**MCAM – Cell surface glycoprotein MUC18, Homo sapiens (entries 1 to 285 of 857)**

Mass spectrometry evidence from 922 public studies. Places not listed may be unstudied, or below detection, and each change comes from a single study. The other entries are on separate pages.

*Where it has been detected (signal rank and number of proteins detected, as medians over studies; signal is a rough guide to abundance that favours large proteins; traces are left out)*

cardiac endothelial cells: #140 of 8400 (1 study)
endothelial colony forming cells: #150 of 8300 (1 study)
lung endothelial cells: #150 of 8500 (1 study)
kidney endothelial cells: #160 of 8500 (1 study)
aortic endothelial cells: #140 of 6100 (2 studies, 81 to 200)
blood outgrowth endothelial cells: #170 of 8300 (1 study)
brain microvascular endothelial cells: #130 of 4900 (5 studies, 110 to 170)
thoracic aorta: #160 of 6800 (1 study)
internal thoracic artery endothelial cells: #110 of 3000 (1 study)
subcutaneous adipose tissue: #110 of 3100 (4 studies, 98 to 260)
placenta barrier model: #170 of 7000 (1 study)
temporal artery: #130 of 4200 (1 study)
CHME3 cells: #130 of 3800 (1 study)
occipital artery: #140 of 4200 (1 study)
dermal lymphatic endothelial cells: #150 of 4600 (1 study)
brain endothelial cells: #200 of 8500 (1 study)
HUVEC: #180 of 6000 (7 studies, 79 to 830)
OMM2.3 cells: #140 of 3300 (1 study)
UPMM2 cells: #140 of 3000 (1 study)
coronary artery endothelial cells: #170 of 3900 (4 studies, 120 to 490)
lung microvascular endothelial cells: #190 of 4600 (1 study)
umbilical vein endothelial cells: #210 of 5400 (5 studies, 160 to 400)
lymph node perfusate: #110 of 1500 (1 study)
synovial membrane: #240 of 7000 (1 study)
WM239A cells: #250 of 7200 (1 study)
liver endothelial cells: #270 of 8400 (1 study)
astrocytes (Homo sapiens with Severe acute respiratory syndrome coronavirus 2): #230 of 5600 (1 study)
colon submucosa/wall: #180 of 3000 (1 study)
visceral adipose tissue: #150 of 2300 (3 studies, 130 to 200)
astrocytes (Homo sapiens with Human immunodeficiency virus 1 with Severe acute respiratory syndrome coronavirus 2): #250 of 5600 (1 study)
mural thrombus: #150 of 1700 (1 study)
endothelial cells: #190 of 2700 (2 studies, 150 to 230)
infrarenal aorta: #190 of 2300 (1 study)
vestibular schwannoma: #94 of 530 (1 study)
proximal tubular epithelial cells: #340 of 6400 (1 study)
iPSC-derived endothelial cells: #370 of 6700 (1 study)
femoral artery: #270 of 3600 (1 study)
SK-MEL-28 cells: #380 of 7000 (2 studies, 260 to 490)
UPMM3 cells: #270 of 3200 (1 study)
umbilical artery: #110 of 500 (1 study)
urinary bladder: #340 of 4600 (1 study)
WM-266-4 cells: #260 of 2500 (1 study)
SK-MEL-2 cells: #440 of 6600 (1 study)
iris: #300 of 2800 (1 study)
JJN-3 cells: #520 of 8400 (1 study)
giant cell tumor of bone cells: #490 of 7000 (1 study)
HLE-B3 cells: #400 of 4600 (1 study)
MDA-MB-435 cells: #270 of 2000 (1 study)
DKFZ-BT66 cells: #470 of 5700 (1 study)
ECRF24 cells: #360 of 3300 (1 study)
midbrain organoids: #500 of 6300 (1 study)
SaOS-2 cells: #470 of 5400 (2 studies, 430 to 510)
carotid atherosclerotic plaque: #360 of 3000 (2 studies, 160 to 560)
liver sinusoidal endothelial cells: #560 of 6800 (1 study)
HMC3 cells: #620 of 8100 (2 studies, 440 to 800)
carotid artery: #250 of 1200 (2 studies, 150 to 340)
breast: #370 of 2600 (5 studies, 200 to 680)
UPMD2 cells: #410 of 3200 (1 study)
adipocytes: #450 of 3700 (2 studies, 380 to 520)
cerebrospinal fluid: #200 of 720 (31 studies, middle half 170 to 240)
peripheral nerve: #160 of 450 (1 study)
placental villi: #450 of 3200 (1 study)
hCMEC/D3 cells: #590 of 5500 (2 studies, 440 to 730)
uterosacral ligament: #240 of 870 (1 study)
mammary gland: #250 of 950 (1 study)
appendix: #370 of 2000 (1 study)
451Lu cells: #520 of 4000 (1 study)
cerebellum: #510 of 3700 (5 studies, 320 to 820)
cerebral arteries: #180 of 430 (1 study)
MelJuSo cells: #600 of 5000 (2 studies, 290 to 920)
astrocytes: #550 of 4000 (3 studies, 260 to 1800)
urine: #320 of 1300 (10 studies, middle half 260 to 330)
podocytes: #460 of 2700 (2 studies, 390 to 520)
SK-MEL-239 cells: #610 of 4700 (1 study)
K029A cells: #720 of 6300 (1 study)
mitral valve: #500 of 3000 (1 study)
ERα-CALUX cells: #640 of 4700 (1 study)
left atrium: #670 of 5300 (1 study)
lymph: #150 of 250 (1 study)
placental villi (Homo sapiens with Zika virus): #540 of 3200 (1 study)
RC-K8 cells: #840 of 7800 (1 study)
paraganglioma: #560 of 3500 (1 study)
iPSC-derived cardioids: #650 of 4600 (1 study)
A375R cells: #720 of 5600 (1 study)
H460 cells: #540 of 3000 (1 study)
intracranial artery: #200 of 420 (1 study)
iPSC-derived cardiac cells: #830 of 6800 (1 study)
CuFi-5 cells: #610 of 3700 (1 study)
NALM-6 cells: #910 of 8100 (1 study)
nasal mucosa: #500 of 2400 (2 studies, 430 to 560)
coronary artery: #300 of 880 (1 study)
MRC-5 cells: #800 of 5900 (1 study)
3D bone model: #600 of 3300 (1 study)
bile duct: #720 of 4600 (1 study)
MRC-5 cells (Homo sapiens with Simian adenovirus Y25 with Severe acute respiratory syndrome coronavirus 2): #820 of 5900 (1 study)
HEK293 Flp-In cells: #1000 of 8400 (1 study)
KURAMOCHI cells: #790 of 5100 (1 study)
MEL202 R625G-DEG cells: #990 of 7900 (1 study)
interventricular septum: #820 of 5400 (1 study)
pancreatic neuroendocrine neoplasm: #940 of 7000 (1 study)
HPNE cells: #810 of 4900 (1 study)
KMS-34 cells: #790 of 4700 (1 study)
neuroepithelial stem cells: #690 of 3200 (1 study)
olfactory mucosa: #700 of 3300 (1 study)
pericytes (Homo sapiens with Severe acute respiratory syndrome coronavirus 2): #980 of 6500 (1 study)
pericytes (Homo sapiens with Human immunodeficiency virus 1 with Severe acute respiratory syndrome coronavirus 2): #990 of 6500 (1 study)
A1847 cells: #820 of 4400 (1 study)
meninges: #650 of 2800 (2 studies, 370 to 920)
HFFF2 cells: #1000 of 6700 (1 study)
dermis: #590 of 2300 (3 studies, 240 to 640)
HK-2 cells (Homo sapiens with Severe acute respiratory syndrome coronavirus 2): #850 of 4300 (1 study)
blood plasma: #310 of 570 (15 studies, middle half 290 to 330)
fibroblastic foci: #670 of 2700 (1 study)
blood serum: #280 of 450 (3 studies, 230 to 300)
Hs 578T cells: #1000 of 5800 (1 study)
fibroblasts (Homo sapiens with Murine respirovirus): #1100 of 7300 (1 study)
prostate: #670 of 2500 (3 studies, 480 to 1200)
muscle-tendon tissue: #730 of 3000 (1 study)
right atrium: #970 of 5200 (2 studies, 780 to 1200)
right atrial appendage: #840 of 3900 (1 study)
CaOV3 cells: #960 of 5000 (1 study)
LN-229 cells: #720 of 2900 (1 study)
cerebellar cortex: #530 of 1500 (1 study)
colon: #910 of 4300 (8 studies, middle half 660 to 1500)
HFFF2 cells (Homo sapiens with Human betaherpesvirus 5): #1100 of 6800 (1 study)
pericytes: #1100 of 6500 (1 study)
C-28/I2 cells: #870 of 3800 (1 study)
stem cell-derived cardiomyocyte aggregates: #890 of 4000 (1 study)
sural nerve: #430 of 920 (1 study)
A375 cells: #1100 of 5600 (14 studies, middle half 850 to 1400)
bone marrow stromal stem cells: #880 of 3700 (1 study)
iPSC-derived astrocytes: #1200 of 6800 (4 studies, 840 to 3300)
left ventricle myocardium: #750 of 2700 (3 studies, 340 to 840)
melanoma: #1300 of 7300 (3 studies, 1200 to 1400)
aortic valve: #920 of 3800 (1 study)
tumor: #1200 of 6200 (1 study)
left ventricle: #1100 of 5000 (5 studies, 660 to 1600)
placenta: #670 of 2000 (2 studies, 380 to 970)
skin: #900 of 3600 (8 studies, middle half 790 to 1200)
kidney tubulointerstitium: #1200 of 6800 (1 study)
92-1 cells: #830 of 2900 (1 study)
colon mucosa: #940 of 3700 (4 studies, 880 to 1500)
KGN cells: #990 of 4100 (3 studies, 740 to 1200)
KYSE-270 cells: #1400 of 8300 (1 study)
melanoma tumor: #820 of 2700 (1 study)
skull bone marrow: #1000 of 4300 (1 study)
RH36 cells: #1000 of 4300 (1 study)
glioblastoma stem cells: #780 of 2500 (1 study)
left atrial appendage: #740 of 2200 (1 study)
HFFF-TERT fibroblasts (Homo sapiens with Vaccinia virus): #1400 of 6900 (2 studies, 990 to 1700)
myocardium: #870 of 2800 (1 study)
heart left ventricle: #1100 of 4300 (4 studies, 900 to 1200)
SK-N-BE(2) cells (Homo sapiens with Human alphaherpesvirus 3): #1200 of 5600 (1 study)
brainstem: #1000 of 4000 (1 study)
mesangial cells: #1400 of 6800 (1 study)
PEO1 cells: #1300 of 6300 (1 study)
kidney tubular epithelial cells: #1600 of 9200 (1 study)
lung tumor: #1200 of 4700 (5 studies, 810 to 1800)
drain fluid: #650 of 1500 (1 study)
perirhinal cortex: #1200 of 4900 (1 study)
pancreatic tumor: #1500 of 7600 (3 studies, 1500 to 2600)
meningioma: #800 of 2100 (1 study)
seminal vesicle: #740 of 1800 (1 study)
SK-MEL-147 cells: #1600 of 8000 (1 study)
SCC-25 cells: #990 of 3300 (1 study)
vitreous humor: #440 of 640 (1 study)
gingival epithelial cells: #590 of 1100 (1 study)
glioma stem cells: #1500 of 7000 (3 studies, 1400 to 2000)
adrenal gland: #1400 of 6300 (3 studies, 1400 to 2000)
iPSC-derived astrocytes (Homo sapiens with JC polyomavirus): #1500 of 7600 (1 study)
T24 cells: #1400 of 5700 (3 studies, 890 to 2100)
glioblastoma cells: #1300 of 5000 (6 studies, 750 to 3500)
GSC456 glioblastoma stem cells: #1500 of 7000 (1 study)
hippocampal graft (Homo sapiens with Mus musculus): #1600 of 7600 (1 study)
HFFF-TERT fibroblasts: #1500 of 6900 (2 studies, 960 to 2100)
surgical drain fluid: #760 of 1700 (1 study)
heart: #1200 of 4200 (3 studies, 920 to 1300)
right ventricle myocardium: #950 of 2600 (1 study)
lung: #1100 of 3200 (10 studies, middle half 740 to 1800)
trophoblast stem cells: #1200 of 4400 (1 study)
luminal progenitor cells: #1400 of 5800 (1 study)
granulosa cells: #1200 of 4000 (4 studies, 840 to 1500)
iPSC-derived myoblasts: #1400 of 5700 (1 study)
intracellular in epithelial cells (Pseudomonas aeruginosa with Homo sapiens): #1200 of 4200 (1 study)
frontal lobe: #1000 of 3000 (1 study)
brainstem organoids: #1100 of 3000 (1 study)
CA1 region of hippocampus: #1400 of 5300 (1 study)
amniotic fluid cells: #820 of 1800 (3 studies, 440 to 1000)
SNU-423 cells: #1600 of 6600 (1 study)
differentiated neural progenitor cells: #1500 of 5900 (1 study)
dermal microvascular endothelial cells: #1600 of 6700 (2 studies, 440 to 2800)
EGI-1 cells: #1500 of 5800 (1 study)
oocytes: #880 of 1900 (1 study)
trophectoderm-like cells: #1900 of 8600 (1 study)
glomeruli: #1200 of 3800 (2 studies, 830 to 1700)
HFFF-TERT fibroblasts (Homo sapiens with Human betaherpesvirus 5): #1700 of 7000 (2 studies, 1100 to 2200)
COR-L24 cells: #1900 of 8500 (1 study)
HMEC-1 cells: #1200 of 3300 (1 study)
cortical organoids: #1400 of 4900 (2 studies, 1200 to 1600)
KBM-7 cells: #1800 of 7500 (1 study)
fibroblasts: #1700 of 7000 (4 studies, 1100 to 2800)
entorhinal cortex: #1400 of 4800 (1 study)
osteosarcoma cells: #1700 of 7100 (1 study)
brown adipocytes: #1100 of 3100 (1 study)
IMR-90 cells: #1800 of 7500 (1 study)
induced neurons: #1700 of 6400 (3 studies, 1500 to 1800)
MDA-MB-231 cells: #1500 of 4900 (27 studies, middle half 1100 to 2200)
intrahepatic cholangiocarcinoma cell lines: #1100 of 2700 (1 study)
cervical squamous cell carcinoma cells: #1700 of 6300 (1 study)
duodenum: #730 of 1200 (1 study)
substantia nigra: #1500 of 5000 (2 studies, 1400 to 1700)
LM2 cells: #1800 of 7400 (1 study)
craniopharyngioma: #1300 of 3600 (1 study)
iPSC-derived neural cells: #2000 of 8300 (1 study)
cardiac organoids: #1600 of 5200 (2 studies, 1400 to 1700)
prefrontal cortex: #2000 of 8500 (1 study)
BEAS-2B cells: #1600 of 5100 (2 studies, 1300 to 1800)
DKFZ-BT40 cells: #1600 of 5600 (1 study)
decidua: #950 of 1900 (1 study)
H4 neuroglioma cells: #1300 of 3500 (1 study)
NB1 cells: #2000 of 8300 (2 studies, 1600 to 2400)
bronchoalveolar lavage fluid: #840 of 1400 (2 studies, 510 to 1200)
adrenal medulla: #1100 of 2400 (1 study)
thyroid gland: #1400 of 4100 (2 studies, 1400 to 1500)
renal proximal tubular epithelial cells (Homo sapiens with BK polyomavirus): #1900 of 7500 (1 study)
SUM159PT cells: #1700 of 6000 (4 studies, 1200 to 3700)
germinal vesicle oocytes: #1800 of 6000 (1 study)
SCaBER cells: #1700 of 5400 (1 study)
outer annulus fibrosus: #900 of 1500 (1 study)
Hep3B2.1-7 cells: #1900 of 6600 (1 study)
HT-1080 cells: #1600 of 5000 (5 studies, 680 to 1800)
U2OS cells: #1600 of 5000 (19 studies, middle half 1000 to 2100)
trigeminal ganglion: #1100 of 2300 (1 study)
tonsil: #1700 of 5000 (1 study)
CHP-212 cells: #1000 of 1900 (1 study)
SNU-387 cells: #1900 of 6300 (2 studies, 1200 to 2600)
N/TERT-1 keratinocytes: #2000 of 6900 (1 study)
cerebral cortex: #1800 of 5500 (4 studies, 980 to 2500)
renal proximal tubular epithelial cells: #2000 of 7500 (1 study)
EBC-1 cells: #1700 of 5000 (2 studies, 840 to 2500)
MO3.13 cells: #1300 of 3100 (1 study)
ventricular zone: #1200 of 2600 (1 study)
metastatic pancreatic ductal adenocarcinoma tumor: #2000 of 7000 (1 study)
UMRC-2 cells: #1200 of 2400 (1 study)
esophagus: #1800 of 5800 (3 studies, 1300 to 3000)
ileum: #1400 of 3500 (1 study)
breast tumor: #1600 of 4500 (4 studies, 730 to 2300)
intestine: #1100 of 2200 (1 study)
NCI-H1650 cells: #1400 of 3300 (1 study)
white matter: #1500 of 3600 (3 studies, 1300 to 2600)
colorectal tumor: #1600 of 4000 (5 studies, 1400 to 1900)
olfactory bulb: #1400 of 3300 (1 study)
thyroid: #1100 of 1900 (1 study)
anus: #1200 of 2600 (1 study)
skull: #1600 of 4200 (2 studies, 1200 to 2000)
QH cells: #1500 of 3500 (1 study)
TIG-3 cells: #2000 of 6700 (1 study)
glomerulus: #1300 of 2900 (2 studies, 1200 to 1400)
bone marrow stromal cells: #1300 of 2800 (2 studies, 440 to 2200)
fibroblasts (Homo sapiens with human cytomegalovirus): #2000 of 6600 (1 study)
hippocampus: #1600 of 4200 (3 studies, 1300 to 2100)
motor cortex: #1400 of 3000 (1 study)
lentoid bodies: #2400 of 8700 (1 study)
BT-549 cells: #2100 of 7000 (3 studies, 1300 to 4000)
sonicate fluid: #1100 of 1900 (2 studies, 640 to 1600)
cultured adipocytes: #2000 of 6000 (1 study)
OMM2.5 cells: #1500 of 3400 (1 study)
cholangiocytes: #2200 of 7500 (1 study)
myotubes: #1600 of 3700 (2 studies)
786-O cells: #1200 of 2200 (1 study)
skeletal muscle: #1500 of 3200 (7 studies, 690 to 3400)
H1975 cells: #1400 of 3000 (1 study)
ovarian carcinoma: #1800 of 4400 (1 study)
dental pulp stem cells: #1800 of 4400 (1 study)
cardiac fibroblasts: #1700 of 3900 (1 study)
SU-DIPGXIII cells: #1400 of 2600 (1 study)
cancer-associated fibroblasts: #2200 of 6700 (2 studies, 580 to 3800)
kidney: #1700 of 3800 (4 studies, 1300 to 2800)
HFE145 cells: #1300 of 2400 (1 study)
Caki-1 cells: #1300 of 2200 (1 study)
bone marrow mesenchymal stromal cells: #1900 of 4800 (2 studies, 1500 to 2400)
RD cells (Homo sapiens with Enterovirus A71): #1400 of 2600 (1 study)
high-grade glioma: #1600 of 3500 (2 studies, 1400 to 1900)
liver metastasis: #2300 of 7000 (1 study)
PC-3 cells: #2200 of 6400 (7 studies, 1500 to 4700)